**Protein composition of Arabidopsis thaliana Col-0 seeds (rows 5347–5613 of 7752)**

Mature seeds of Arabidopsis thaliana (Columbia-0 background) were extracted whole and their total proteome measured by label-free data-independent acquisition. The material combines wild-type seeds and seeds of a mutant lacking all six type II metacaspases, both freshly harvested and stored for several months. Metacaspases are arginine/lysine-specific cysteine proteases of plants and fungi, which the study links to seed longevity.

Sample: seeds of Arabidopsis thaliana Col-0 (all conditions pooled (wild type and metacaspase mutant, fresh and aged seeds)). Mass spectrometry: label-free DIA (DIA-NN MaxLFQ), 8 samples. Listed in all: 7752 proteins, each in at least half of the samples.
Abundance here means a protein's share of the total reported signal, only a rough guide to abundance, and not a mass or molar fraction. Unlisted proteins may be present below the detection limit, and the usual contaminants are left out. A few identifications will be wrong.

| rank | symbol | protein name | abundance (ppm) | found in |
| --- | --- | --- | --- | --- |
| 5347 | At1g16740 | 50S ribosomal protein L20 | 6.7 | 7/8 |
| 5348 | VPS25 | Vacuolar protein sorting-associated protein 25 | 6.7 | 8/8 |
| 5349 | At5g22620 | Probable 2-carboxy-D-arabinitol-1-phosphatase | 6.7 | 8/8 |
| 5350 | PUP14 | Purine permease 14 | 6.7 | 8/8 |
| 5351 | BBD2 | Bifunctional nuclease 2 | 6.7 | 8/8 |
| 5352 | At4g12340 | AT4g12340/T4C9_180 | 6.7 | 8/8 |
| 5353 | UBC27 | Ubiquitin-conjugating enzyme E2 27 | 6.7 | 8/8 |
| 5354 | MQM1.14 | At5g23590 | 6.7 | 8/8 |
| 5355 | At1g75170 | Sec14p-like phosphatidylinositol transfer family protein | 6.7 | 8/8 |
| 5356 | At5g15880 | At5g15880 | 6.7 | 8/8 |
| 5357 | GOS11 | Golgi SNAP receptor complex member 1-1 | 6.7 | 8/8 |
| 5358 | RER1 | Protein RETICULATA-RELATED 1, chloroplastic | 6.7 | 8/8 |
| 5359 | At4g11790 | AT4g11790/T5C23_220 | 6.7 | 8/8 |
| 5360 | KJC2 | ADP-glucose pyrophosphorylase family protein | 6.7 | 8/8 |
| 5361 | At1g02890 | AAA-type ATPase family protein | 6.6 | 8/8 |
| 5362 | At5g09700 | Glycosyl hydrolase family protein | 6.6 | 7/8 |
| 5363 | EMB3120 | Uncharacterized protein At3g14900 | 6.6 | 8/8 |
| 5364 | CINV2 | Alkaline/neutral invertase CINV2 | 6.6 | 8/8 |
| 5365 | SH3P3 | SH3 domain-containing protein 3 | 6.6 | 8/8 |
| 5366 | GLP8 | Germin-like protein subfamily 2 member 3 | 6.6 | 7/8 |
| 5367 | At4g24100 | Protein kinase superfamily protein | 6.6 | 8/8 |
| 5368 | At1g33680 | KH domain-containing protein | 6.6 | 8/8 |
| 5369 | VPS34 | Phosphatidylinositol 3-kinase VPS34 | 6.6 | 8/8 |
| 5370 | CYP97C1 | Carotene epsilon-monooxygenase, chloroplastic | 6.6 | 8/8 |
| 5371 | At5g18470 | Curculin-like (Mannose-binding) lectin family protein | 6.6 | 8/8 |
| 5372 | TIG | Trigger factor-like protein TIG, Chloroplastic | 6.6 | 8/8 |
| 5373 | CYP77A6 | At3g10570 | 6.6 | 8/8 |
| 5374 | At1g19880 | Regulator of chromosome condensation (RCC1) family protein | 6.6 | 8/8 |
| 5375 | CALS3 | Callose synthase 3 | 6.6 | 8/8 |
| 5376 | PDK | [Pyruvate dehydrogenase (acetyl-transferring)] kinase, mitochondrial | 6.6 | 8/8 |
| 5377 | At4g38760 | Nucleoporin (DUF3414) | 6.6 | 8/8 |
| 5378 | CYP21-3 | Peptidyl-prolyl cis-trans isomerase CYP21-3, mitochondrial | 6.6 | 8/8 |
| 5379 | At3g11880 | AT3g11880/F26K24_17 | 6.6 | 8/8 |
| 5380 | At1g29670 | GDSL esterase/lipase At1g29670 | 6.6 | 7/8 |
| 5381 | At3g54290 | At3g54290 | 6.6 | 8/8 |
| 5382 | At1g17030 | Uncharacterized protein At1g17030/F20D23_27 | 6.6 | 8/8 |
| 5383 | At1g52780 | RING-type E3 ubiquitin transferase | 6.6 | 8/8 |
| 5384 | LAF3 | Protein LONG AFTER FAR-RED 3 | 6.6 | 8/8 |
| 5385 | At3g02650 | Small ribosomal subunit protein mS80 (rPPR6) | 6.6 | 8/8 |
| 5386 | CP33 | RNA-binding protein CP33, chloroplastic | 6.6 | 8/8 |
| 5387 | NUDT25 | Nudix hydrolase 25 | 6.6 | 8/8 |
| 5388 | PMEI12 | Pectinesterase inhibitor 12 | 6.6 | 8/8 |
| 5389 | GPL1 | GLABROUS1 enhancer-binding protein-like 1 | 6.6 | 8/8 |
| 5390 | I-2 | Protein phosphatase inhibitor 2 | 6.6 | 8/8 |
| 5391 | TIM10 | Mitochondrial import inner membrane translocase subunit TIM10 | 6.6 | 8/8 |
| 5392 | PUX9 | Plant UBX domain-containing protein 9 | 6.6 | 8/8 |
| 5393 | XBAT35 | Putative E3 ubiquitin-protein ligase XBAT35 | 6.6 | 8/8 |
| 5394 | At5g05200 | Uncharacterized aarF domain-containing protein kinase At5g05200, chloroplastic | 6.6 | 8/8 |
| 5395 | At3g06390 | CASP-like protein 1D2 | 6.6 | 8/8 |
| 5396 | T22K7_60 | Late embryogenesis abundant (LEA) hydroxyproline-rich glycoprotein family | 6.6 | 8/8 |
| 5397 | P23-2 | Co-chaperone protein p23-2 | 6.6 | 8/8 |
| 5398 | At5g19590 | At5g19590 | 6.6 | 8/8 |
| 5399 | VSP2 | Vegetative storage protein 2 | 6.6 | 4/8 |
| 5400 | At4g21570 | Organic solute transporter ostalpha protein (DUF300) | 6.6 | 6/8 |
| 5401 | At4g22000 | At4g22000 | 6.6 | 8/8 |
| 5402 | PTI13 | PTI1-like tyrosine-protein kinase 3 | 6.6 | 8/8 |
| 5403 | SRF3 | Protein STRUBBELIG-RECEPTOR FAMILY 3 | 6.5 | 8/8 |
| 5404 | MCA23.20 | AT5g47860/MCA23_20 | 6.5 | 8/8 |
| 5405 | CLS | Cardiolipin synthase (CMP-forming) | 6.5 | 8/8 |
| 5406 | SCY1 | Preprotein translocase subunit SCY1, chloroplastic | 6.5 | 8/8 |
| 5407 | At2g04740 | BTB/POZ domain-containing protein At2g04740 | 6.5 | 8/8 |
| 5408 | EXPA13 | Expansin-A13 | 6.5 | 8/8 |
| 5409 | RRP6L2 | Protein RRP6-like 2 | 6.5 | 8/8 |
| 5410 | CCH | Copper transport protein CCH | 6.5 | 8/8 |
| 5411 | NLP8 | Protein NLP8 | 6.5 | 8/8 |
| 5412 | RPS9M | Small ribosomal subunit protein uS9m | 6.5 | 8/8 |
| 5413 | At3g49000 | DNA-directed RNA polymerase III subunit RPC3 | 6.5 | 8/8 |
| 5414 | At3g26730 | Putative RING zinc finger protein | 6.5 | 8/8 |
| 5415 | BGLU18 | Beta-D-glucopyranosyl abscisate beta-glucosidase | 6.5 | 7/8 |
| 5416 | GID8 | Protein GID8 homolog | 6.5 | 8/8 |
| 5417 | GFS12 | Protein GFS12 | 6.5 | 8/8 |
| 5418 | AP3M | AP-3 complex subunit mu | 6.5 | 8/8 |
| 5419 | PEP5 | Elicitor peptide 5 | 6.5 | 8/8 |
| 5420 | At1g29370 | RNA polymerase II degradation factor-like protein (DUF1296) | 6.5 | 8/8 |
| 5421 | At4g20840 | Berberine bridge enzyme-like 21 | 6.5 | 8/8 |
| 5422 | ASA1 | Anthranilate synthase alpha subunit 1, chloroplastic | 6.5 | 8/8 |
| 5423 | CWINV3 | Beta-fructofuranosidase, insoluble isoenzyme CWINV3 | 6.5 | 8/8 |
| 5424 | XRCC4 | DNA repair protein XRCC4 | 6.5 | 8/8 |
| 5425 | At1g50730 | Uncharacterized protein | 6.5 | 8/8 |
| 5426 | At1g11880 | GPI mannosyltransferase 2 | 6.5 | 8/8 |
| 5427 | At5g42765 | Plasma membrane fusion protein | 6.5 | 7/8 |
| 5428 | SBE2.2 | 1,4-alpha-glucan-branching enzyme 2-2, chloroplastic/amyloplastic | 6.5 | 8/8 |
| 5429 | dVPE | Vacuolar-processing enzyme delta-isozyme | 6.5 | 8/8 |
| 5430 | At3g26950 | At3g26950 | 6.5 | 8/8 |
| 5431 | At1g64430 | Pentatricopeptide repeat (PPR) superfamily protein | 6.5 | 8/8 |
| 5432 | At1g11800 | At1g11800/F25C20_3 | 6.5 | 8/8 |
| 5433 | At1g25375 | Metallo-hydrolase/oxidoreductase superfamily protein | 6.5 | 8/8 |
| 5434 | OM64 | Outer envelope protein 64, mitochondrial | 6.4 | 8/8 |
| 5435 | KRP4 | Cyclin-dependent kinase inhibitor 4 | 6.4 | 8/8 |
| 5436 | FH | Frataxin, mitochondrial | 6.4 | 8/8 |
| 5437 | LIP1 | Small GTPase LIP1 | 6.4 | 8/8 |
| 5438 | At3g16895 | Defensin-like protein 47 | 6.4 | 8/8 |
| 5439 | AOX2 | Ubiquinol oxidase 2, mitochondrial | 6.4 | 7/8 |
| 5440 | DOT2 | SART-1 family protein DOT2 | 6.4 | 8/8 |
| 5441 | LUL2 | Probable E3 ubiquitin-protein ligase LUL2 | 6.4 | 8/8 |
| 5442 | MBL20.10 | LETM1-like protein | 6.4 | 8/8 |
| 5443 | RPA2A | Replication protein A 32 kDa subunit A | 6.4 | 8/8 |
| 5444 | PNP1 | Polyribonucleotide nucleotidyltransferase 1, chloroplastic | 6.4 | 8/8 |
| 5445 | At1g15757 | Putative defensin-like protein 110 | 6.4 | 8/8 |
| 5446 | MUG7 | F10A16.15 protein | 6.4 | 8/8 |
| 5447 | At4g14342 | Uncharacterized protein At4g14342 | 6.4 | 8/8 |
| 5448 | STP5 | Sugar transport protein 5 | 6.4 | 7/8 |
| 5449 | APG3 | Peptide chain release factor APG3, chloroplastic | 6.4 | 8/8 |
| 5450 | CBSDUF4 | Putative DUF21 domain-containing protein At1g03270 | 6.4 | 8/8 |
| 5451 | AGO9 | Protein argonaute 9 | 6.4 | 8/8 |
| 5452 | At5g64430 | At5g64430 | 6.4 | 8/8 |
| 5453 | SETH5 | Transducin family protein / WD-40 repeat family protein | 6.4 | 8/8 |
| 5454 | At2g20920 | At2g20920/F5H14.11 | 6.4 | 8/8 |
| 5455 | SPHK2 | Sphingosine kinase 2 | 6.4 | 8/8 |
| 5456 | PAPS1 | Nuclear poly(A) polymerase 1 | 6.4 | 8/8 |
| 5457 | SNRNP31 | U11/U12 small nuclear ribonucleoprotein 31 kDa protein | 6.4 | 8/8 |
| 5458 | ECA3 | Calcium-transporting ATPase 3, endoplasmic reticulum-type | 6.4 | 8/8 |
| 5459 | MIRO2 | Mitochondrial Rho GTPase 2 | 6.3 | 8/8 |
| 5460 | GAMT1 | Gibberellic acid methyltransferase 1 | 6.3 | 8/8 |
| 5461 | LCB2b | Long chain base biosynthesis protein 2b | 6.3 | 8/8 |
| 5462 | PER56 | Peroxidase 56 | 6.3 | 8/8 |
| 5463 | FPS1 | Farnesyl pyrophosphate synthase 1, mitochondrial | 6.3 | 8/8 |
| 5464 | SEC15A | Exocyst complex component SEC15A | 6.3 | 8/8 |
| 5465 | At1g21090 | Cupredoxin superfamily protein | 6.3 | 8/8 |
| 5466 | NEMP_A | F1K23.6 | 6.3 | 8/8 |
| 5467 | PFD4 | Prefoldin subunit 4 | 6.3 | 8/8 |
| 5468 | At2g46890 | 3-oxo-5-alpha-steroid 4-dehydrogenase (DUF1295) | 6.3 | 8/8 |
| 5469 | SEOB | Protein SIEVE ELEMENT OCCLUSION B | 6.3 | 8/8 |
| 5470 | MSR2 | Protein MANNAN SYNTHESIS-RELATED 2 | 6.3 | 8/8 |
| 5471 | POX1 | Proline dehydrogenase 1, mitochondrial | 6.3 | 8/8 |
| 5472 | At1g19690 | At1g19690 | 6.3 | 8/8 |
| 5473 | CAF1-6 | Probable CCR4-associated factor 1 homolog 6 | 6.3 | 6/8 |
| 5474 | NRPC1 | DNA-directed RNA polymerase III subunit 1 | 6.3 | 8/8 |
| 5475 | ATI2 | ATG8-interacting protein 2 | 6.3 | 7/8 |
| 5476 | SOV | Inactive exonuclease DIS3L2 | 6.3 | 8/8 |
| 5477 | MXC9.8 | At5g12120 | 6.3 | 8/8 |
| 5478 | EMB2247 | Valine--tRNA ligase, chloroplastic/mitochondrial 2 | 6.3 | 8/8 |
| 5479 | RPL35 | Large ribosomal subunit protein bL35c | 6.3 | 8/8 |
| 5480 | ILL2 | IAA-amino acid hydrolase ILR1-like 2 | 6.3 | 8/8 |
| 5481 | At3g52610 | GATA zinc finger protein | 6.3 | 8/8 |
| 5482 | At5g24760 | Alcohol dehydrogenase-like 6 | 6.3 | 8/8 |
| 5483 | Z97340.18 | At4g16100 | 6.3 | 8/8 |
| 5484 | At1g29530 | At1g29530 | 6.3 | 8/8 |
| 5485 | RID2 | 18S rRNA (guanine-N(7))-methyltransferase RID2 | 6.3 | 7/8 |
| 5486 | EXO70G1 | Exocyst subunit Exo70 family protein | 6.3 | 8/8 |
| 5487 | SEU | Transcriptional corepressor SEUSS | 6.3 | 8/8 |
| 5488 | HIRA | Protein HIRA | 6.3 | 8/8 |
| 5489 | At1g60080 | Ribosomal RNA-processing protein 43 | 6.3 | 8/8 |
| 5490 | GALS1 | Galactan beta-1,4-galactosyltransferase GALS1 | 6.3 | 8/8 |
| 5491 | NAC60 | NAC domain-containing protein 60 | 6.3 | 8/8 |
| 5492 | At4g11270 | Transducin/WD40 repeat-like superfamily protein | 6.3 | 8/8 |
| 5493 | At2g38430 | DUF7903 domain-containing protein | 6.3 | 8/8 |
| 5494 | At5g08440 | Transmembrane protein | 6.3 | 8/8 |
| 5495 | PFD6 | Prefoldin subunit 6 | 6.3 | 8/8 |
| 5496 | At5g38460 | Probable dolichyl pyrophosphate Man9GlcNAc2 alpha-1,3-glucosyltransferase | 6.3 | 8/8 |
| 5497 | MDF20.11 | RNA-binding (RRM/RBD/RNP motifs) family protein | 6.3 | 8/8 |
| 5498 | FY | Flowering time control protein FY | 6.3 | 8/8 |
| 5499 | PRMT16 | Protein arginine N-methyltransferase 1.6 | 6.3 | 8/8 |
| 5500 | At4g28260 | Acyl-UDP-N-acetylglucosamine O-acyltransferase | 6.3 | 8/8 |
| 5501 | PRP18A | Pre-mRNA-splicing factor 18 | 6.3 | 8/8 |
| 5502 | At5g28220 | ER membrane protein complex subunit 2 | 6.3 | 8/8 |
| 5503 | MTH12.2 | Very-long-chain (3R)-3-hydroxyacyl-CoA dehydratase | 6.2 | 8/8 |
| 5504 | PIRL4 | Plant intracellular Ras-group-related LRR protein 4 | 6.2 | 8/8 |
| 5505 | APX2 | L-ascorbate peroxidase 2, cytosolic | 6.2 | 7/8 |
| 5506 | At2g17695 | UPF0548 protein At2g17695 | 6.2 | 8/8 |
| 5507 | BAM2 | Beta-amylase 2, chloroplastic | 6.2 | 8/8 |
| 5508 | ETR1 | Ethylene receptor 1 | 6.2 | 8/8 |
| 5509 | CER26 | Protein ECERIFERUM 26 | 6.2 | 8/8 |
| 5510 | F8A24.10 | AT3g09850/F8A24_10 | 6.2 | 8/8 |
| 5511 | GAUT10 | Probable galacturonosyltransferase 10 | 6.2 | 8/8 |
| 5512 | TGD4 | Protein TRIGALACTOSYLDIACYLGLYCEROL 4, chloroplastic | 6.2 | 8/8 |
| 5513 | CINV1 | Alkaline/neutral invertase CINV1 | 6.2 | 8/8 |
| 5514 | At1g26660 | Prefoldin chaperone subunit family protein | 6.2 | 8/8 |
| 5515 | FFC | Signal recognition particle subunit SRP54, chloroplastic | 6.2 | 8/8 |
| 5516 | At3g14075 | AT3g14070/MAG2_2 | 6.2 | 8/8 |
| 5517 | CYP59 | Peptidyl-prolyl cis-trans isomerase CYP59 | 6.2 | 8/8 |
| 5518 | U2AF65B | Splicing factor U2af large subunit B | 6.2 | 8/8 |
| 5519 | RPS12 | Small ribosomal subunit protein uS12m | 6.2 | 8/8 |
| 5520 | F28O9.190 | AT3G57340 protein | 6.2 | 8/8 |
| 5521 | At2g42950 | At2g42950 | 6.2 | 8/8 |
| 5522 | At1g33600 | Leucine-rich repeat (LRR) family protein | 6.2 | 7/8 |
| 5523 | PRMT6 | Probable protein arginine N-methyltransferase 6 | 6.2 | 8/8 |
| 5524 | BAM8 | Beta-amylase 8 | 6.2 | 8/8 |
| 5525 | STY46 | Serine/threonine-protein kinase STY46 | 6.2 | 8/8 |
| 5526 | At2g29590 | Acyl-coenzyme A thioesterase 13 | 6.2 | 8/8 |
| 5527 | At3g12880 | Plant invertase/pectin methylesterase inhibitor superfamily protein | 6.2 | 8/8 |
| 5528 | FIS1B | Mitochondrial fission 1 protein B | 6.2 | 8/8 |
| 5529 | At5g16590 | Probable inactive receptor kinase At5g16590 | 6.2 | 8/8 |
| 5530 | TIP41L | TIP41-like protein | 6.2 | 8/8 |
| 5531 | At4g34150 | At4g34150 | 6.2 | 8/8 |
| 5532 | At5g40382 | Putative cytochrome c oxidase subunit 5C-4 | 6.2 | 8/8 |
| 5533 | CML48 | Probable calcium-binding protein CML48 | 6.2 | 7/8 |
| 5534 | OFUT39 | O-fucosyltransferase 39 | 6.2 | 8/8 |
| 5535 | At3g51270 | Serine/threonine-protein kinase RIO2 | 6.2 | 8/8 |
| 5536 | XI-2 | Myosin-6 | 6.2 | 8/8 |
| 5537 | At2g30695 | peptidylprolyl isomerase | 6.2 | 8/8 |
| 5538 | At3g23175 | HR-like lesion-inducing protein-like protein | 6.2 | 8/8 |
| 5539 | At1g23960 | UPF0725 protein At1g23960 | 6.2 | 8/8 |
| 5540 | AT4G38500.1 | AT4g38500/F20M13_60 | 6.2 | 8/8 |
| 5541 | NMNAT | Nicotinamide/nicotinic acid mononucleotide adenylyltransferase | 6.2 | 8/8 |
| 5542 | At3g15610 | Serine-threonine kinase receptor-associated protein | 6.1 | 8/8 |
| 5543 | MCO15.16 | At5g55210 | 6.1 | 8/8 |
| 5544 | At5g38940 | Germin-like protein subfamily 1 member 11 | 6.1 | 8/8 |
| 5545 | MPK16 | Mitogen-activated protein kinase 16 | 6.1 | 8/8 |
| 5546 | CRTISO | Prolycopene isomerase, chloroplastic | 6.1 | 8/8 |
| 5547 | T9C5.90 | Uncharacterized protein T9C5.90 | 6.1 | 8/8 |
| 5548 | MTE17.25 | At5g55530 | 6.1 | 8/8 |
| 5549 | SR34 | Serine/arginine-rich-splicing factor SR34 | 6.1 | 7/8 |
| 5550 | SOT16 | Cytosolic sulfotransferase 16 | 6.1 | 8/8 |
| 5551 | COBL7 | COBRA-like protein 7 | 6.1 | 8/8 |
| 5552 | MYH9.9 | Splicing factor, CC1-like protein | 6.1 | 8/8 |
| 5553 | MEMB11 | Membrin-11 | 6.1 | 8/8 |
| 5554 | At3g14430 | At3g14430 | 6.1 | 8/8 |
| 5555 | MEE49 | At4g01560 | 6.1 | 8/8 |
| 5556 | IQD32 | Protein IQ-DOMAIN 32 | 6.1 | 8/8 |
| 5557 | UTR3 | UDP-galactose/UDP-glucose transporter 3 | 6.1 | 8/8 |
| 5558 | SMP2 | Pre-mRNA-splicing factor SLU7-B | 6.1 | 8/8 |
| 5559 | BOP1 | Ribosome biogenesis protein BOP1 homolog | 6.1 | 8/8 |
| 5560 | At3g15680 | At3g15680 | 6.1 | 7/8 |
| 5561 | NOC3 | Nucleolar complex-associated protein 3 | 6.1 | 8/8 |
| 5562 | AHA6 | ATPase 6, plasma membrane-type | 6.1 | 7/8 |
| 5563 | APT5 | Adenine phosphoribosyltransferase 5 | 6.1 | 5/8 |
| 5564 | At1g08220 | ATPase complex subunit | 6.1 | 8/8 |
| 5565 | At3g01800 | Ribosome-recycling factor, chloroplastic | 6.1 | 8/8 |
| 5566 | RLP55 | Receptor-like protein 55 | 6.1 | 8/8 |
| 5567 | At4g28740 | LOW PSII ACCUMULATION-like protein | 6.1 | 7/8 |
| 5568 | ORP1C | Oxysterol-binding protein-related protein 1C | 6.1 | 8/8 |
| 5569 | SUC3 | Sucrose transport protein SUC3 | 6.1 | 8/8 |
| 5570 | TRZ3 | tRNase Z TRZ3, mitochondrial | 6.1 | 7/8 |
| 5571 | At4g12600 | AT4g12600/T1P17_190 | 6.1 | 7/8 |
| 5572 | PLA2-ALPHA | Phospholipase A2-alpha | 6.1 | 8/8 |
| 5573 | DHS1 | Phospho-2-dehydro-3-deoxyheptonate aldolase 1, chloroplastic | 6.1 | 8/8 |
| 5574 | KOR | Endoglucanase 25 | 6.1 | 8/8 |
| 5575 | Mge1 | GrpE protein homolog 1, mitochondrial | 6.1 | 8/8 |
| 5576 | ALKBH1C | DNA N(6)-methyladenine demethylase ALKBH1C | 6.1 | 8/8 |
| 5577 | At1g17350 | Probable complex I intermediate-associated protein 30 | 6.1 | 8/8 |
| 5578 | ATG4A | Cysteine protease ATG4a | 6.1 | 8/8 |
| 5579 | CPK8 | Calcium-dependent protein kinase 8 | 6.1 | 8/8 |
| 5580 | EMB514 | Protein EMBRYO DEFECTIVE 514 | 6.1 | 8/8 |
| 5581 | O3L1 | Protein OXIDATIVE STRESS 3 LIKE 1 | 6.1 | 8/8 |
| 5582 | NMT2 | Phosphoethanolamine N-methyltransferase 2 | 6.1 | 8/8 |
| 5583 | CLASP | CLIP-associated protein | 6.1 | 8/8 |
| 5584 | RPS16-2 | Small ribosomal subunit protein bS16m/bS16c | 6.1 | 8/8 |
| 5585 | At1g19525 | Pentatricopeptide repeat-containing protein At1g19525 | 6.1 | 8/8 |
| 5586 | P4H2 | Prolyl 4-hydroxylase 2 | 6.1 | 8/8 |
| 5587 | At3g26140 | Cellulase (Glycosyl hydrolase family 5) protein | 6 | 8/8 |
| 5588 | ERF113 | Ethylene-responsive transcription factor ERF113 | 6 | 8/8 |
| 5589 | OFUT30 | O-fucosyltransferase 30 | 6 | 8/8 |
| 5590 | ASHR2 | Histone-lysine N-methyltransferase ASHR2 | 6 | 8/8 |
| 5591 | F1P2.160 | Transcription regulator/ zinc ion binding protein | 6 | 8/8 |
| 5592 | FAX1 | Protein FATTY ACID EXPORT 1, chloroplastic | 6 | 8/8 |
| 5593 | GAUT4 | Probable galacturonosyltransferase 4 | 6 | 8/8 |
| 5594 | At4g39970 | Haloacid dehalogenase-like hydrolase domain-containing protein At4g39970 | 6 | 8/8 |
| 5595 | PPC6-1 | Probable protein phosphatase 2C 33 | 6 | 8/8 |
| 5596 | LTPG22 | Non-specific lipid transfer protein GPI-anchored 22 | 6 | 8/8 |
| 5597 | At2g37975 | At2g37975 | 6 | 8/8 |
| 5598 | At5g09770 | At5g09770 | 6 | 7/8 |
| 5599 | PAP11 | Probable plastid-lipid-associated protein 11, chloroplastic | 6 | 8/8 |
| 5600 | At3g58180 | Deoxyhypusine hydroxylase | 6 | 8/8 |
| 5601 | NRPA2 | DNA-directed RNA polymerase I subunit 2 | 6 | 8/8 |
| 5602 | NET4B | Protein NETWORKED 4B | 6 | 8/8 |
| 5603 | ABCA8 | ABC transporter A family member 8 | 6 | 8/8 |
| 5604 | ASB1 | Anthranilate synthase beta subunit 1, chloroplastic | 6 | 8/8 |
| 5605 | TIM22-3 | Mitochondrial import inner membrane translocase subunit TIM22-3 | 6 | 7/8 |
| 5606 | B'ALPHA | Serine/threonine protein phosphatase 2A 57 kDa regulatory subunit B' alpha isoform | 6 | 8/8 |
| 5607 | URT1 | UTP:RNA uridylyltransferase 1 | 6 | 8/8 |
| 5608 | NRPB7 | DNA-directed RNA polymerase II subunit 7 | 6 | 8/8 |
| 5609 | NFD3 | Small ribosomal subunit protein uS11m | 6 | 8/8 |
| 5610 | At1g19540 | At1g19540 | 6 | 8/8 |
| 5611 | At2g31240 | Putative kinesin light chain | 6 | 8/8 |
| 5612 | OSCA4.1 | Hyperosmolality-gated Ca2+ permeable channel 4.1 | 6 | 8/8 |
| 5613 | At1g75510 | At1g75700 | 6 | 8/8 |